# At1g22660 (Polynucleotide adenylyltransferase family protein), Arabidopsis thaliana [AT1G22660]

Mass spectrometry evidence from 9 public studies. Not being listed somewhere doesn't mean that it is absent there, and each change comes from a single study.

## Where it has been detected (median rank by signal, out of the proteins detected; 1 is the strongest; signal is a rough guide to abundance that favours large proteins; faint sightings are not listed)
- root: #3200 of 7100 (2 studies, 2900 to 3400)
- seedling: #3000 of 5800 (1 study)
- whole plant: #4600 of 7700 (2 studies, 2900 to 6200)
- seed: #4700 of 7800 (1 study)

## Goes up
- seeds of Arabidopsis thaliana accession Cvi-0 vs seeds of Arabidopsis thaliana accession Col-0 | Cvi-0 vs Col-0, imbibed seeds, polysomal fraction | 2.1x (n=3)
- whole seedlings of Arabidopsis thaliana Col-0 grown 3 days in the dark | 24 h white light vs 0 h (etiolated) | 3.4x (n=3)
- whole seedlings of Arabidopsis thaliana Col-0 grown 3 days in the dark | 48 h white light vs 0 h (etiolated) | 7.9x (n=3)
- whole seedlings of Arabidopsis thaliana Col-0 grown 3 days in the dark | 72 h white light vs 0 h (etiolated) | 8.4x (n=3)
- whole seedlings of Arabidopsis thaliana Col-0 grown 3 days in the dark | 96 h white light vs 0 h (etiolated) | 9.6x (n=3)
- seedlings of Arabidopsis thaliana Col-0 | 150 mM NaCl for 2 days vs untreated, in Col-0 | 2.8x (n=3)